## UBE3A, Ubiquitin-protein ligase E3A, Bos taurus [A4IFN7]

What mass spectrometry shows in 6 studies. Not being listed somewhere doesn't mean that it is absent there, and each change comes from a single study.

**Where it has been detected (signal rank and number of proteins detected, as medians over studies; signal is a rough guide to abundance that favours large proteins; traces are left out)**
- arcuate nucleus; #1900 of 4300 (1 study)
- submandibular gland; #1700 of 3100 (1 study)
- kidney; #2200 of 5200 (1 study)
- anterior pituitary; #2500 of 3800 (1 study)
- testis; #3000 of 4400 (1 study)

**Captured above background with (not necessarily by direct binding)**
- immunoprecipitates from bovine testis; anti-alpha4s pull-down vs OX8 control antibody pull-down: 8.1× (n=4)